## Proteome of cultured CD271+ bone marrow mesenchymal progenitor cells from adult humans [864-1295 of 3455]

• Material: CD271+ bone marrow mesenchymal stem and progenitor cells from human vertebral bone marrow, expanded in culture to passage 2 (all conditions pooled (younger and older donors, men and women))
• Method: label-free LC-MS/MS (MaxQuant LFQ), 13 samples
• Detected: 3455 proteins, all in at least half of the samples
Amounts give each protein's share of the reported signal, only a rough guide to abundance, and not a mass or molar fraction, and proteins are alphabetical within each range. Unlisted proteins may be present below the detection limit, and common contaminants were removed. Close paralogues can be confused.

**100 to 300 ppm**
• ABCE1
• ABHD14B
• ABRACL
• ACAA2
• ACO1
• ACOT7
• ACTR1B
• ADD1
• ADI1
• ADSS2
• AHCYL1
• AHSA1
• AIMP1
• AIMP2
• AKR7A2
• ALDH1L2
• ALYREF
• ANP32E
• AP1G1
• AP3B1
• AP3D1
• APEH
• APMAP
• APOL2
• ARHGAP17
• ARHGEF2
• ARL1
• ARL3
• ARL8B
• ATOX1
• ATP1B3
• ATP2A2
• ATP2B4
• ATP5PF
• ATP6V0D1
• ATP6V1E1
• BLMH
• BLVRB
• BRCC3
• BSG
• CAPN1
• CARHSP1
• CARM1
• CARS2
• CAT
• CLTB
• CNBP
• CNP
• COL5A2
• COL8A1
• COMMD1
• COPS2
• COPS3
• COPS4
• COPS6
• COX5B
• COX6A1
• COX7A2
• CPNE3
• CRIP1
• CRK
• CROCC
• CRYAB
• CSNK2B
• CTBP1
• CTNNB1
• CTNND1
• CTSA
• CTSZ
• CYB5B
• CYC1
• CZIB
• DAZAP1
• DCTN1
• DDB1
• DDX6
• DEK
• DHX15
• DIAPH1
• DNAJC8
• DNM1L
• DNPH1
• DPP3
• DPY30
• DR1
• DUT
• DYNC1LI2
• ECPAS
• EEA1
• EIF1AX
• EIF3G
• EIF3H
• EIF3J
• EIF3K
• EIF3L
• EIF4EBP1
• EIF5B
• ELAVL1
• ENO2
• EPHX1
• ESYT1
• ETF1
• ETFA
• ETFB
• EWSR1
• FARSA
• FBL
• FDXR
• FHL1
• FKBP4
• FKBP5
• FLII
• FRYL
• G3BP2
• GALM
• GALNT1
• GALNT2
• GBA1
• GBF1
• GET3
• GLG1
• GLOD4
• GLS
• GMFB
• GORASP2
• GOT1
• GPX1
• GPX8
• GRSF1
• GSTM3
• GTF2I
• GYG1
• H1-5
• HADH
• HADHB
• HDAC2
• HEBP1
• HEXB
• HLA-C
• HMGA1
• HMGB2
• HNRNPH2
• HPRT1
• HSD17B10
• HSD17B12
• HSPB6
• IGF2BP2
• IGFBP7
• IPO9
• ITGA11
• ITGAV
• KLC1
• KPNA1
• KPNA4
• LAMTOR5
• LARP1
• LLPH
• LMNB2
• LPP
• LSM5
• LSM7
• LTA4H
• MACROH2A1
• MAN2B1
• MAP1A
• MAP2K2
• MAPK3
• MAT2A
• MBNL1
• MCTS1
• MGST3
• MINPP1
• MRPL12
• MTAP
• MYH10
• NAPA
• NCKAP1
• NDRG1
• NDUFA4
• NIT1
• NIT2
• NLN
• NMT1
• NSFL1C
• NUCB1
• NUCB2
• NUDT5
• OAT
• OGDH
• P3H3
• PABPC4
• PAK2
• PALM2AKAP2
• PAPSS1
• PC
• PCK2
• PCNP
• PDCD11
• PDCD5
• PDCD6
• PDHB
• PDLIM2
• PDLIM4
• PFDN1
• PFDN2
• PFDN6
• PFKL
• PFKM
• PGRMC2
• PITPNB
• PITRM1
• PLBD2
• PLOD3
• PPIC
• PPM1F
• PPP1R12A
• PPP1R7
• PPP2R2A
• PRCP
• PREP
• PRKACB
• PRKAG1
• PRMT5
• PRPF8
• PRPS1
• PSMD12
• PSMD5
• PSME3
• PSMF1
• PTGR1
• PTK7
• PUF60
• PYGL
• RAB18
• RAB1A
• RALA
• RBM14
• RDX
• REXO2
• RHOG
• RPS29
• RRAS
• SAR1B
• SCFD1
• SCP2
• SCYL1
• SDF4
• SDHA
• SERPINB6
• SERPINE2
• SF1
• SF3A1
• SF3B1
• SF3B2
• SF3B4
• SFXN3
• SH3BGRL
• SKIC8
• SLC16A3
• SLC25A5
• SMARCA4
• SMS
• SNRPD2
• SNRPF
• SNX2
• SNX3
• SNX6
• SOD1
• SRI
• SRP54
• SRSF6
• SSBP1
• SSR1
• SSRP1
• STAT2
• STK24
• STOML2
• SUCLG1
• SUGT1
• SUN2
• TAF15
• TBC1D23
• TBCA
• TBCB
• TFG
• TFRC
• TICAM2/TMED7
• TJP1
• TM9SF3
• TMEM119
• TMEM43
• TOM1
• TPP1
• TRIO
• TXNDC12
• UAP1L1
• UBE2M
• UBQLN1
• UBR4
• UQCRC2
• UROD
• USO1
• VAC14
• VAMP3
• VASP
• VAV2
• VBP1
• VDAC3
• VPS26A
• VTA1
• XPNPEP1
• XPOT
• YBX3

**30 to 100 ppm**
• ABCF1
• ACADVL
• ACP1
• ACSL4
• ADD3
• AK2
• ALDH18A1
• ANKMY2
• AP2A2
• AP2S1
• API5
• APPL2
• ARF6
• ARHGEF17
• ASCC3
• ATG3
• ATP6V1C1
• BIN1
• BOLA2
• BROX
• BTF3L4
• CBR3
• CDK5RAP3
• CKAP5
• CLNS1A
• COPG2
• COX4I1
• CSDE1
• CYLD
• CYP51A1
• DENR
• DNAJC10
• DNAJC3
• DOCK7
• EHD4
• EIF4E
• ERLIN2
• FAM3C
• FAM98A
• FARSB
• FSTL1
• FTH1
• FUBP3
• FXR1
• GAA
• GFUS
• GLB1
• GNA11
• GNPDA1
• GNS
• GPS1
• GSS
• GSTK1
• HGS
• HPCAL1
• HSBP1
• IDH2
• IST1
• KANK2
• LAMB1
• LAMTOR3
• LSM2
• ME2
• MIX23
• NASP
• NPLOC4
• NPM3
• NRBP1
• NUDT4B/NUDT4
• OXCT1
• OXSR1
• PARP1
• PDHA1
• PDIA5
• PELO
• PMM2
• PPM1G
• PPME1
• PPP3CA
• PRKAR2A
• PRRC1
• PSMD9
• PYCR1
• RAB23
• RANGAP1
• RAP1GDS1
• RBM39
• RBMS1
• RBX1
• RCC1
• RECQL
• RER1
• RO60
• RPA2
• SH3BP4
• SH3GLB1
• SLC25A11
• SLC39A14
• SNRPC
• SNX1
• SPART
• SQSTM1
• STAT3
• STT3A
• STX12
• TES
• TIAL1
• TMEM109
• TP53I3
• TRAPPC4
• TRIP6
• UBA5
• UBAP2L
• UBE2K
• UNC45A
• VAPA
• VKORC1
• VPS28
• WASHC5